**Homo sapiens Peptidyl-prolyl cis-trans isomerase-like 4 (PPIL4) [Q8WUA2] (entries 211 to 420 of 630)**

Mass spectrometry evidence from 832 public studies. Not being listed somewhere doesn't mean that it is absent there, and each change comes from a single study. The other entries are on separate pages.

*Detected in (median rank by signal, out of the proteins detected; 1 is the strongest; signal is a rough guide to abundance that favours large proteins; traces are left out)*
- EOL-1 cells — rank 2300 of 5900 (1 study)
- Huh1 cells — rank 2300 of 5900 (2 studies, 2000 to 2600)
- SK-OV-3 cells — rank 2000 of 4400 (2 studies, 1700 to 2400)
- COR-L24 cells — rank 2800 of 8500 (1 study)
- Panc-1 cells — rank 2500 of 6600 (5 studies, 1500 to 3100)
- 143B cells — rank 2100 of 4500 (1 study)
- ovarian clear cell carcinoma cells — rank 2400 of 6100 (1 study)
- osteosarcoma cells — rank 2600 of 7100 (1 study)
- tumor pericytes — rank 2300 of 5600 (1 study)
- pancreatic neuroendocrine neoplasm — rank 2600 of 7000 (1 study)
- SCC-25 cells — rank 1800 of 3300 (1 study)
- U2OS cells — rank 2500 of 6500 (14 studies, middle half 2300 to 2800)
- JJN-3 cells — rank 2900 of 8400 (1 study)
- bone marrow stromal stem cells — rank 1900 of 3700 (1 study)
- peripheral blood AML blasts — rank 2300 of 5500 (1 study)
- iPSC-derived astrocytes (Homo sapiens with JC polyomavirus) — rank 2700 of 7600 (1 study)
- PLB-985 cells — rank 2400 of 5900 (1 study)
- A549 cells (Homo sapiens with Simian adenovirus Y25 with Severe acute respiratory syndrome coronavirus 2) — rank 2500 of 6400 (1 study)
- SET-2 cells — rank 2400 of 5900 (1 study)
- HT-1080 cells — rank 2200 of 5000 (5 studies, 1500 to 3000)
- ALL-SIL cells — rank 1800 of 3300 (1 study)
- KARPAS-45 cells — rank 1800 of 3400 (1 study)
- HepAD38 cells — rank 2100 of 4400 (1 study)
- DKFZ-BT66 cells — rank 2400 of 5700 (1 study)
- KG-1a cells — rank 2400 of 6000 (1 study)
- OMM2.5 cells — rank 1800 of 3400 (1 study)
- LX-2 cells — rank 2700 of 7300 (2 studies, 2600 to 2800)
- CD4+ T cells — rank 2800 of 7700 (2 studies, 2700 to 2900)
- A549-hACE2 cells — rank 2600 of 6700 (1 study)
- H1299 cells — rank 2700 of 7300 (3 studies, 2000 to 2800)
- OECM-1 cells — rank 2600 of 6700 (1 study)
- MCF-7 cells — rank 2700 of 7000 (14 studies, middle half 2400 to 3300)
- LS1034 cells — rank 2800 of 7900 (1 study)
- memory T cells — rank 2400 of 5500 (1 study)
- iPSC-derived macrophages — rank 2700 of 7200 (2 studies, 2600 to 2800)
- liver sinusoidal endothelial cells — rank 2700 of 6800 (1 study)
- medulloblastoma tumor — rank 2900 of 8300 (1 study)
- fibroblasts — rank 2600 of 6800 (5 studies, 1900 to 3200)
- Ewing sarcoma cells — rank 2800 of 7300 (1 study)
- LPS141 cells — rank 2600 of 6600 (1 study)
- MDA-MB-231 cells — rank 2400 of 5600 (25 studies, middle half 1900 to 2800)
- Huh7 xenograft tumor (Homo sapiens with Mus musculus) — rank 2100 of 4400 (1 study)
- T47D cells — rank 2400 of 5600 (5 studies, 1800 to 2800)
- RPMI-8226 cells — rank 2500 of 6200 (2 studies, 2200 to 2900)
- KG-1 cells — rank 2500 of 6000 (1 study)
- SIG-M5 cells — rank 2500 of 5800 (1 study)
- A549-hACE2 cells (Homo sapiens with Severe acute respiratory syndrome coronavirus 2) — rank 2700 of 6700 (1 study)
- HFFF2 cells (Homo sapiens with Human betaherpesvirus 5) — rank 2700 of 6800 (1 study)
- Caco-2 cells (Homo sapiens with Severe acute respiratory syndrome coronavirus 2) — rank 2300 of 5100 (4 studies, 1600 to 2800)
- honeycomb cyst airway — rank 1900 of 3500 (1 study)
- pelvis bone marrow — rank 2400 of 5500 (1 study)
- Ramos cells — rank 2400 of 5500 (4 studies, 1700 to 3300)
- SKM-1 cells — rank 2500 of 6000 (1 study)
- RD cells — rank 2900 of 7700 (2 studies, 2800 to 2900)
- C-28/I2 cells — rank 2000 of 3800 (1 study)
- peripheral blood mononuclear cells — rank 2600 of 6300 (3 studies, 2300 to 3200)
- TEX cells — rank 2700 of 6800 (1 study)
- hESC-derived organoids — rank 2800 of 7200 (1 study)
- astrocytes (Homo sapiens with Human immunodeficiency virus 1 with Severe acute respiratory syndrome coronavirus 2) — rank 2500 of 5600 (1 study)
- AML blasts — rank 2500 of 5800 (2 studies, 2000 to 3000)
- iPSC-derived midbrain dopaminergic neurons — rank 2700 of 6800 (2 studies, 2500 to 2900)
- SQ20B cells — rank 1900 of 3200 (1 study)
- cancer cell lines — rank 2800 of 6900 (2 studies, 2400 to 3100)
- MV4-11 cells — rank 2600 of 6300 (6 studies, 1900 to 3600)
- MFM223 and MDA-MB-231 cells — rank 2800 of 6900 (1 study)
- astrocytes (Homo sapiens with Severe acute respiratory syndrome coronavirus 2) — rank 2500 of 5600 (1 study)
- A549 cells (Homo sapiens with Human adenovirus C serotype 5) — rank 2500 of 5600 (1 study)
- 92-1 cells — rank 1800 of 2900 (1 study)
- HSB-2 cells — rank 1900 of 3300 (1 study)
- TT cells — rank 3000 of 8100 (1 study)
- HPNE cells — rank 2400 of 4900 (1 study)
- astrocytes — rank 2500 of 5600 (1 study)
- SUP-T1 cells — rank 1900 of 3100 (1 study)
- PEER cells — rank 2000 of 3400 (1 study)
- NB4 cells — rank 2400 of 4900 (2 studies, 2100 to 2600)
- breast cell lines — rank 1600 of 2300 (1 study)
- intermediate monocytes — rank 2200 of 4100 (1 study)
- dermal microvascular endothelial cells — rank 2800 of 6700 (2 studies, 2600 to 2900)
- hematopoietic stem cells — rank 2000 of 3500 (1 study)
- HFF-1 cells — rank 2900 of 7200 (2 studies)
- lung adenocarcinoma cells — rank 2800 of 7100 (2 studies, 1300 to 4400)
- UM-UC-3 cells — rank 2200 of 4100 (2 studies, 2000 to 2400)
- JSQ-3 cells — rank 1900 of 3300 (1 study)
- DU145 cells — rank 2700 of 6200 (2 studies, 2200 to 3200)
- BT40 cells — rank 2300 of 4600 (1 study)
- neurons — rank 2600 of 5800 (1 study)
- SCC13 cells — rank 2200 of 4400 (1 study)
- HCCLM3 cells — rank 2600 of 5800 (1 study)
- iPSC-derived myoblasts — rank 2600 of 5700 (1 study)
- BT-20 cells — rank 3100 of 8100 (1 study)
- SNU-387 cells — rank 2700 of 6300 (2 studies, 2700 to 2800)
- ML-2 cells — rank 2600 of 5800 (1 study)
- pancreas — rank 2700 of 6200 (3 studies, 2600 to 4000)
- DAOY cells — rank 2700 of 5900 (2 studies, 2200 to 3200)
- iPSC-derived podocytes — rank 2000 of 3400 (1 study)
- articular chondrocytes — rank 3000 of 7200 (1 study)
- NCI-H2030 cells — rank 2600 of 5600 (2 studies, 2300 to 2900)
- SH-SY5Y cells — rank 3000 of 7500 (11 studies, middle half 2800 to 3300)
- NCI-H929 cells — rank 3200 of 8500 (1 study)
- BEAS-2B cells — rank 2500 of 5100 (2 studies, 1600 to 3400)
- A2780 cells — rank 3000 of 7300 (3 studies, 2300 to 4000)
- HFFF-TERT fibroblasts (Homo sapiens with Vaccinia virus) — rank 2900 of 6900 (2 studies, 2700 to 3200)
- dental pulp stem cells — rank 2300 of 4400 (1 study)
- iPSC-derived microglia — rank 2900 of 6700 (2 studies, 2000 to 3700)
- HFFF-TERT fibroblasts — rank 2900 of 6900 (2 studies, 2600 to 3300)
- MCF10A cells — rank 3000 of 7200 (5 studies, 2200 to 4100)
- KURAMOCHI cells — rank 2500 of 5100 (1 study)
- EGI-1 cells — rank 2700 of 5800 (1 study)
- QBI-293 cells — rank 3000 of 7000 (1 study)
- SCC61 cells — rank 2000 of 3300 (1 study)
- HPAF-II cells — rank 2500 of 4900 (1 study)
- BxPC-3 cells — rank 2100 of 3400 (2 studies)
- pluripotent stem cell-derived neurons — rank 2300 of 4100 (1 study)
- SK-MEL-147 cells — rank 3200 of 8000 (1 study)
- kidney — rank 2800 of 6400 (1 study)
- Kasumi-1 cells — rank 2400 of 4500 (3 studies, 1600 to 2500)
- cultured cancer cells — rank 3200 of 8300 (1 study)
- A549 cells — rank 3000 of 7100 (20 studies, middle half 2200 to 3400)
- MEG-01 cells — rank 3000 of 7300 (2 studies, 2600 to 3500)
- LN-229 cells — rank 1900 of 2900 (1 study)
- LS174T cells — rank 2500 of 4700 (2 studies, 2400 to 2500)
- HLE-B3 cells — rank 2400 of 4600 (1 study)
- gastric cancer cell lines — rank 3100 of 7500 (1 study)
- HT-29 cells — rank 3300 of 8300 (4 studies, 1100 to 3600)
- liver — rank 2900 of 6600 (4 studies, 2200 to 3900)
- dermal fibroblasts — rank 2800 of 5800 (7 studies, 1700 to 4000)
- aortic smooth muscle cells — rank 2600 of 5300 (1 study)
- breast tumor — rank 2500 of 4600 (3 studies, 2200 to 2700)
- Merkel cell carcinoma xenograft tumor (Homo sapiens with Mus musculus) — rank 3700 of 11000 (1 study)
- NCI-H838 cells — rank 2000 of 3100 (1 study)
- lung — rank 3600 of 9800 (2 studies, 3200 to 4000)
- D283 Med cells — rank 3600 of 9600 (1 study)
- A549 cells (Homo sapiens with Severe acute respiratory syndrome coronavirus 2) — rank 2800 of 6000 (2 studies, 2400 to 3300)
- NIH:OVCAR-3 cells — rank 2600 of 4900 (1 study)
- DKFZ-BT40 cells — rank 2800 of 5600 (1 study)
- H460 cells — rank 3000 of 6500 (1 study)
- T cells — rank 2400 of 4400 (5 studies, 1700 to 3500)
- iPSC-derived retinal pigment epithelium — rank 3200 of 7600 (1 study)
- double-positive cells — rank 2800 of 5800 (1 study)
- keratinocytes — rank 2400 of 4100 (4 studies, 1600 to 2800)
- 2102Ep cells — rank 2100 of 3200 (1 study)
- THP-1 cells (Homo sapiens with Semliki Forest virus) — rank 2600 of 4900 (1 study)
- jejunal enteroids — rank 3000 of 6700 (1 study)
- T-ALL cells — rank 3200 of 7500 (1 study)
- EBC-1 cells — rank 3100 of 7100 (1 study)
- MRC-5 cells (Homo sapiens with Simian adenovirus Y25 with Severe acute respiratory syndrome coronavirus 2) — rank 2800 of 5900 (1 study)
- colorectal adenoma — rank 2700 of 5200 (2 studies, 2200 to 3200)
- SW1463 cells — rank 3400 of 8600 (1 study)
- Calu-3 cells (Homo sapiens with Severe acute respiratory syndrome coronavirus 2) — rank 3200 of 7400 (3 studies, 3200 to 3300)
- frontal lobe — rank 2000 of 2900 (1 study)
- MDA-MB-468 cells — rank 2900 of 6200 (4 studies, 2400 to 3200)
- mammary epithelial and breast cancer cell lines — rank 2400 of 4300 (1 study)
- HUVEC — rank 3200 of 7500 (4 studies, 2700 to 4100)
- HD-MB03 cells — rank 2500 of 4300 (2 studies, 2300 to 2600)
- pericytes (Homo sapiens with Severe acute respiratory syndrome coronavirus 2) — rank 3000 of 6500 (1 study)
- pericytes (Homo sapiens with Human immunodeficiency virus 1 with Severe acute respiratory syndrome coronavirus 2) — rank 3000 of 6500 (1 study)
- pericytes — rank 3000 of 6500 (1 study)
- OCI-AML2 cells — rank 2900 of 6100 (1 study)
- iPSC-derived neurons — rank 3100 of 6900 (5 studies, 1000 to 3100)
- hTERT RPE-1 cells — rank 3300 of 7800 (2 studies, 2800 to 3800)
- Caco-2 cells — rank 2700 of 5200 (5 studies, 2100 to 3500)
- trophectoderm stem cells — rank 2100 of 3000 (1 study)
- PC-3 cells — rank 3300 of 7500 (4 studies, 2700 to 4100)
- MRC-5 cells — rank 2900 of 5900 (1 study)
- cortical organoids — rank 2800 of 5500 (2 studies, 1900 to 3600)
- A431/CCKBR cells — rank 2200 of 3500 (1 study)
- SD-1 cells — rank 2900 of 5700 (1 study)
- A549 cells (Homo sapiens with Influenza A virus) — rank 3500 of 8800 (2 studies, 3400 to 3700)
- BE(2)-C cells — rank 2800 of 5400 (2 studies, 2100 to 3500)
- differentiated neural progenitor cells — rank 2900 of 5900 (1 study)
- Calu-3 cells — rank 3300 of 7400 (2 studies, 3100 to 3400)
- iPSC-derived dopaminergic neurons — rank 3600 of 8800 (1 study)
- HMEC-1 cells — rank 2200 of 3300 (1 study)
- ERα-CALUX cells — rank 2600 of 4700 (1 study)
- OVSAHO cells — rank 2700 of 5000 (1 study)
- colorectal tumor — rank 3400 of 8000 (2 studies, 2700 to 4200)
- bone marrow mesenchymal stem cells — rank 2900 of 5500 (2 studies, 2600 to 3100)
- glioblastoma stem cells — rank 2200 of 3400 (1 study)
- SK-N-BE(2) cells — rank 3100 of 6600 (2 studies, 2400 to 3900)
- acute myeloid leukemia cells — rank 2500 of 4300 (1 study)
- A-498 cells — rank 3300 of 7400 (1 study)
- MUTZ-3 cells — rank 2500 of 4200 (1 study)
- dentate gyrus — rank 2700 of 4900 (1 study)
- prostate cancer organoids — rank 3300 of 7100 (1 study)
- glioblastoma cells — rank 3200 of 6800 (4 studies, 2100 to 4000)
- giant cell tumor of bone cells — rank 3300 of 7000 (1 study)
- SKOV3-IP1 cells — rank 3100 of 6300 (1 study)
- kidney tubulointerstitium — rank 3200 of 6800 (1 study)
- cardiac organoids — rank 2900 of 5200 (2 studies, 2600 to 3100)
- HPB-ALL cells — rank 2300 of 3200 (1 study)
- glioma stem cells — rank 3700 of 8500 (2 studies, 3600 to 3700)
- MCF7 and T47D cells — rank 3400 of 7400 (1 study)
- liver metastasis — rank 3300 of 7000 (1 study)
- bladder cancer cell lines — rank 2800 of 4900 (1 study)
- renal proximal tubular epithelial cells (Homo sapiens with BK polyomavirus) — rank 3400 of 7500 (1 study)
- Capan-2 cells — rank 2800 of 4900 (1 study)
- HFF-1 cells (Homo sapiens with Human betaherpesvirus 5) — rank 2800 of 5100 (1 study)
- H441 cells — rank 3500 of 7700 (2 studies, 2700 to 4300)
- microglia — rank 3400 of 7200 (1 study)
- monocyte-derived mature dendritic cells — rank 2500 of 3900 (1 study)
- limbal epithelial stem cells — rank 2600 of 4100 (1 study)
- LOUCY cells — rank 2400 of 3600 (1 study)
- brain microvascular endothelial cells — rank 3200 of 6500 (2 studies, 3100 to 3400)
- OCI-AML3 cells — rank 2600 of 4300 (3 studies, 1400 to 2900)
- RPTEC/TERT1 cells — rank 2500 of 4000 (1 study)
- brain endothelial cells — rank 3700 of 8500 (1 study)
- aortic endothelial cells — rank 3200 of 6100 (2 studies, 2500 to 3800)
- SK-MEL-2 cells — rank 3300 of 6600 (1 study)
- renal proximal tubular epithelial cells — rank 3500 of 7500 (1 study)
- CaOV3 cells — rank 2900 of 5000 (1 study)